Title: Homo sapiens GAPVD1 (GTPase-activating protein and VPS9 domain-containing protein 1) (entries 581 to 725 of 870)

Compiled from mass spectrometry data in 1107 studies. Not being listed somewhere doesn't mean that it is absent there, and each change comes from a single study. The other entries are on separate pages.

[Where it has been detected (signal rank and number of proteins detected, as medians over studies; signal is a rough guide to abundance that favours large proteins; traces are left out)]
CD4+ CAR-T cells [#2600 of 5100 (1 study)]
epidermis of skin equivalent [#2200 of 3700 (1 study)]
astrocytes [#2500 of 4800 (2 studies, 2300 to 2800)]
myotubes [#2500 of 4800 (1 study)]
iPSC-derived midbrain dopaminergic neurons [#3000 of 6800 (2 studies, 2200 to 3800)]
placental villi (Homo sapiens with Zika virus) [#2100 of 3200 (1 study)]
placental villi [#2100 of 3200 (1 study)]
pheochromocytoma cells [#2200 of 3600 (1 study)]
Mast97 cells [#3400 of 8700 (1 study)]
primary hepatocytes [#2700 of 5400 (2 studies, 2400 to 3000)]
monocytes (Homo sapiens with Zika virus) [#2000 of 2800 (1 study)]
valve interstitial cells [#3200 of 7600 (1 study)]
Ishikawa cells [#2700 of 5400 (2 studies, 2600 to 2800)]
iPSC-derived cardiomyocyte differentiation culture [#2400 of 4400 (1 study)]
BT40 cells [#2500 of 4600 (1 study)]
3D bone model [#2100 of 3300 (1 study)]
HGEK-16 gingival keratinocytes (Homo sapiens with Aggregatibacter aphrophilus with Aggregatibacter actinomycetemcomitans) [#2100 of 3300 (1 study)]
HFF-1 cells (Homo sapiens with Monkeypox virus) [#2100 of 3000 (1 study)]
colon [#2500 of 4600 (4 studies, 2300 to 2600)]
CD8+ T cells [#2000 of 2900 (1 study)]
liver [#2700 of 5100 (11 studies, middle half 1600 to 3000)]
A549-ACE2 cells (Homo sapiens with Severe acute respiratory syndrome-related coronavirus) [#2800 of 5700 (1 study)]
prostate tumor orthograft (Homo sapiens with Mus musculus) [#2100 of 3100 (1 study)]
exocrine pancreas [#2900 of 5800 (2 studies, 2400 to 3400)]
stem cell-derived islets [#2600 of 4700 (1 study)]
colorectal tumor [#3400 of 8000 (2 studies, 3100 to 3700)]
Calu-3 cells [#3300 of 7400 (2 studies)]
2102Ep cells [#2200 of 3200 (1 study)]
left ventricle [#3000 of 6200 (3 studies, 2300 to 3100)]
brown adipocytes [#2100 of 3100 (1 study)]
thoracic aorta [#3200 of 6800 (1 study)]
cerebellum [#2400 of 3700 (2 studies, 2200 to 2500)]
paraganglioma [#2300 of 3500 (1 study)]
low-grade serous ovarian carcinoma cell lines [#2900 of 5500 (1 study)]
143B cells [#2700 of 4500 (1 study)]
ERα-CALUX cells [#2700 of 4700 (1 study)]
SU.86.86 cells [#3600 of 7900 (1 study)]
NBL-S cells [#2500 of 3900 (1 study)]
neural progenitor cells [#3400 of 7300 (3 studies, 3400 to 5000)]
stratum corneum [#2400 of 3500 (1 study)]
QH cells [#2400 of 3500 (1 study)]
double-positive cells [#3100 of 5800 (1 study)]
neurons [#3100 of 5800 (1 study)]
jejunal enterocytes [#3200 of 6200 (1 study)]
mobilized peripheral blood CD34+ cells [#3700 of 8300 (1 study)]
skin tumor [#3300 of 6500 (1 study)]
jejunal mucosa [#3300 of 6400 (1 study)]
MDA-MB-415 cells [#2600 of 4000 (1 study)]
hepatocytes [#3000 of 5100 (3 studies, 2400 to 3200)]
ovarian carcinoma [#2800 of 4400 (1 study)]
colorectal adenoma [#3000 of 5200 (2 studies, 2900 to 3200)]
CHME3 cells [#2600 of 3800 (1 study)]
high-grade glioma [#2900 of 4600 (1 study)]
carotid atherosclerotic plaque [#2900 of 4400 (1 study)]
HSMM-C3 cells [#2800 of 4100 (1 study)]
A549 cells (Homo sapiens with Human adenovirus C serotype 5) [#3200 of 5600 (1 study)]
induced hepatocytes [#3400 of 5900 (1 study)]
RCC4 cells [#3500 of 6300 (1 study)]
transplanted colon organoids [#3000 of 4700 (1 study)]
CD34+ bone marrow cells [#2900 of 4100 (1 study)]
left atrium [#3300 of 5300 (1 study)]
right atrium [#3300 of 5200 (2 studies, 3000 to 3700)]
craniopharyngioma [#3400 of 5300 (1 study)]
AMO-1 cells [#3500 of 5300 (1 study)]
PEO1 cells [#3900 of 6300 (1 study)]
interventricular septum [#3600 of 5400 (1 study)]
anterior lens capsule [#3600 of 5500 (1 study)]
SCaBER cells [#3700 of 5400 (1 study)]
proximal tubular epithelial cells [#4100 of 6400 (1 study)]
choroid plexus organoids [#4200 of 6300 (1 study)]
N/TERT-1 keratinocytes [#4600 of 6900 (1 study)]

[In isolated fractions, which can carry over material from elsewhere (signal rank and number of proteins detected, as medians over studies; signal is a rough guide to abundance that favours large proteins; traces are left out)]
K562 cells, NP-40-soluble fraction [#320 of 5400 (1 study)]
red blood cells, membranes [#160 of 1100 (1 study)]
K562 cells, lysosomal insoluble fraction [#340 of 3600 (1 study)]
HEK293T cells, gel filtration complex fractions [#260 of 1500 (1 study)]
fibroblasts, cytosol [#520 of 6100 (1 study)]
fibroblasts, cytosol (Homo sapiens with Murine respirovirus) [#580 of 5900 (1 study)]
OVCAR-8 cells, cell surface [#280 of 1300 (1 study)]
DOK cells, migrasomes [#400 of 2300 (1 study)]
HEK293 cells, polysome fractions 9-10 [#500 of 2900 (1 study)]
MDA-MB-231 cells, sheddome supernatant [#430 of 2100 (1 study)]
MCF-7 cells, extracellular vesicles [#440 of 2000 (1 study)]
Huh7 cells, cytoplasm [#760 of 5700 (1 study)]
HT-1197 cells, amyloid fraction [#390 of 1500 (1 study)]
HEK293 cells, cytosol [#590 of 3500 (1 study)]
angular gyrus, sarkosyl-insoluble fraction [#1100 of 7500 (1 study)]
T128 cells, cell surface [#650 of 2800 (1 study)]
cerebral cortex, synaptoneurosomes [#920 of 5400 (1 study)]
metastatic melanoma tissue, extracellular vesicles [#1000 of 6000 (1 study)]
Jurkat cells, extracellular vesicles [#980 of 4600 (1 study)]
HEK293F cells, cytoplasm [#1100 of 5700 (1 study)]
HEK293 cells, soluble fraction [#1000 of 4300 (1 study)]
SHEP21N cells, membranes [#870 of 3200 (1 study)]
LAPC-4 cells, extracellular vesicles [#1200 of 5600 (1 study)]
spinal cord, synaptoneurosomes [#1200 of 5500 (1 study)]
HEK293T cells, microsomes [#1500 of 6400 (1 study)]
brain white matter, myelin [#1300 of 4600 (1 study)]
rhabdomyosarcoma cells, membranes [#1300 of 4500 (1 study)]
fibroblasts, organelles (Homo sapiens with Murine respirovirus) [#1700 of 6700 (1 study)]
glioblastoma cells, mitochondria-associated membranes [#1900 of 7500 (1 study)]
cerebral cortex, microvessels [#1800 of 6100 (1 study)]
fibroblasts, organelles [#1900 of 6700 (1 study)]
engineered vascular tissue, soluble extract [#2200 of 8100 (1 study)]
engineered vascular tissue, ECM-enriched extract (guanidine) [#2300 of 7800 (1 study)]

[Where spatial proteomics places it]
cytosol (UniProt gives membrane and endosome) [Flp-In 293 cells, SGBS adipocytes, THP-1 cells, iNeurons, iPSC-CMs, CFBE41o- cells, A549 cells]

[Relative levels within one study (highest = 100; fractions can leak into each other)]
thyroid cancer cells 100, haematopoietic and lymphoid cancer cell lines 70, skin cancer cell lines 64, stomach cancer cell lines 64, down to biliary tract cancer cell lines 36
liver sinusoidal endothelial cells 100, hepatic stellate cells 79, Kupffer cells 43, hepatocytes 21
RKO cells 100, HT-29 cells 41, induced pluripotent stem cells 35
A-498 cells 100, ECRF24 cells 85, Caki-2 cells 56, ACHN cells 39, down to Caki-1 cells 18
SKM-1 cells 100, ML-2 cells 93, OCI-AML5 cells 92, SET-2 cells 92, down to ME-1 cells 31
P30-OHKUBO cells 100, SUP-B15 cells 77, COG-LL-402h cells 71, LC4-1 cells 70, down to BE-13 cells 22
COR-L24 cells 100, TT cells 68, KYSE-270 cells 53, SU.86.86 cells 38
HEK293T cells 100, HCT116 cells 86, RPE1 cells 59, U2OS cells 47
SNU-182 cells 100, PH5CH hepatocytes 95, HuH-6 cells 93, PLC/PRF/5 cells 92, down to HLF cells 43
K562 cells 100, MCF7 cells 90, SK-MEL-2 cells 81, NCI-H1975 cells 80, down to NCI-H2030 cells 38
Panc 10.05 cells 100, SW1990 cells 61, MIA PaCa-2 cells 57, AsPC-1 cells 48, down to PANC-1 cells 41
K562 cells 100, RKO cells 80, HEK293 cells 68, MCF7 cells 59, down to LNCaP cells 12
SNU-182 cells 100, PH5CM-LTb1 cells 97, PH5CH cells 94, Huh-6 cells 93, down to HLF cells 42
GIN8 cells membranes 100, GIN28 cells membranes 45
NIH:OVCAR-3 cells 100, A2780 cells 95, KURAMOCHI cells 84, IGROV1 cells 67, down to JHOC-5 cells 37
K562 cells 100, MOLM-16 cells 51, NOMO-1 cells 49
MDA-MB-231 cells 100, BT-549 cells 89, MCF10A cells 35
fractions of HEK293T cells: whole 100, microsomes 65, SEC61b-positive ER membrane vesicles 51

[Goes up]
human BT-549 breast cancer cells vs human MCF-10A breast epithelial cells; BT-549 triple-negative breast cancer cells vs non-tumorigenic MCF-10A cells: 2.4-fold (n=9)
human Calu-3 cells; SARS-CoV-2 infection (24 h) vs mock: 1.3-fold (n=3)
FACS-sorted erythroid cells from in vitro differentiation of human CD34+ hematopoietic stem and progenitor cells; orthochromatic stage vs polychromatophilic stage: 2.1-fold (n=4)
extracellular vesicles from human HEK-293T cells; TSPAN3 overexpression vs CD63 overexpression: 1.6-fold (n=3)
CD34-positive hematopoietic stem cells from mobilized peripheral blood of healthy donors, expanded in vitro; 14 days on 3D PDMS scaffolds vs day 0: 1.7-fold (n=4)
human induced pluripotent stem cells undergoing hepatogenic differentiation; day 12 of hepatogenic differentiation vs day 0 undifferentiated: 1.8-fold (n=4)
human induced pluripotent stem cells undergoing hepatogenic differentiation; day 12 of HC3X differentiation vs day 0 undifferentiated: 2.1-fold (n=4)
human induced pluripotent stem cells undergoing hepatogenic differentiation; day 20 of HC3X differentiation vs day 0 undifferentiated: 2.5-fold (n=4)
3D spheroids of primary human hepatocytes; serum-free substitute vs fetal bovine serum at seeding, 2 weeks culture: quantified only in Serum-free week 2 (n=4)
human hiPSC-derived Ngn2-induced neurons vs human hiPSCs; Ngn2-induced neurons (18 days) vs hiPSCs: 1.8-fold (n=2)
H9 human embryonic stem cells differentiating into induced neurons by NGN2 induction; day 1 vs day 0 of neuronal differentiation: 1.3-fold (n=2)
H9 human embryonic stem cells differentiating into induced neurons by NGN2 induction; day 2 vs day 0 of neuronal differentiation: 1.3-fold (n=2)
human iPSC-derived NGN2-induced glial-free excitatory neurons (igNeurons) differentiated from iPSCs; day 40 neurons vs undifferentiated iPSCs: 1.6-fold (n=3)
human iPSC-derived cells carrying doxycycline-inducible NGN2, cultured feeder-free; day 7 of neuronal induction vs undifferentiated iPSCs: 1.8-fold (n=3)
human iPSC-derived cells carrying doxycycline-inducible NGN2, cultured feeder-free; day 14 of neuronal induction vs undifferentiated iPSCs: 1.7-fold (n=3)
human KOLF2.1J iPSCs differentiated into neurons in culture; day 10 of neuronal differentiation vs undifferentiated iPSCs: 1.6-fold (n=5)
human KOLF2.1J iPSCs differentiated into neurons in culture; day 14 of neuronal differentiation vs undifferentiated iPSCs: 1.7-fold (n=5)
human KOLF2.1J iPSCs differentiated into neurons in culture; day 21 of neuronal differentiation vs undifferentiated iPSCs: 1.8-fold (n=5)
human KOLF2.1J iPSCs differentiated into neurons in culture; day 28 of neuronal differentiation vs undifferentiated iPSCs: 1.8-fold (n=5)
human NGN3-inducible iPSC-derived neurons (NGN3m line) differentiated in culture; day 3 vs day 0 of doxycycline-induced NGN3 differentiation: 1.5-fold (n=3)
lysosomes isolated by Lyso-IP from human K562 CRISPRi cells (total lysosomal extract); ATP6V1E1 knockdown vs non-targeting control: 1.4-fold (n=3)
human MCF7 breast cancer cells; tamoxifen-resistant (TAMR) vs parental, both serum-starved and unstimulated: 1.6-fold (n=3)